VSTM2A, V-set and transmembrane domain-containing protein 2A in Homo sapiens

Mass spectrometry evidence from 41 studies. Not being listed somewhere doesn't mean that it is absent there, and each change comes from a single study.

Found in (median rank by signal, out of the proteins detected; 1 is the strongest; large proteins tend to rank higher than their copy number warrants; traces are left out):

* cerebrospinal fluid: rank 260 of 760 (28 studies, middle half 190 to 320)
* vitreous humor: rank 290 of 560 (1 study)
* aqueous humor: rank 420 of 940 (4 studies, 230 to 500)
* urine: rank 880 of 1300 (2 studies, 710 to 1000)
* prefrontal cortex: rank 5200 of 8500 (1 study)

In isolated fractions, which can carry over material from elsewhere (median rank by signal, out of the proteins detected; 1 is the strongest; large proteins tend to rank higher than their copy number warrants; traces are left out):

* NB-19 cells, culture medium: rank 140 of 750 (1 study)
* cerebrospinal fluid, depleted of abundant proteins: rank 180 of 750 (3 studies, 160 to 190)
* cerebrospinal fluid, bead-enriched fraction: rank 400 of 1500 (1 study)

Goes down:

* subarachnoid hemorrhage vs control [cerebrospinal fluid from human patients]: 2.3-fold (n=4)

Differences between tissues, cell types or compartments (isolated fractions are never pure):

* extracellular vesicles vs input CSF [Homo sapiens cerebrospinal fluid]: 3.3-fold lower (n=2, technical repeats)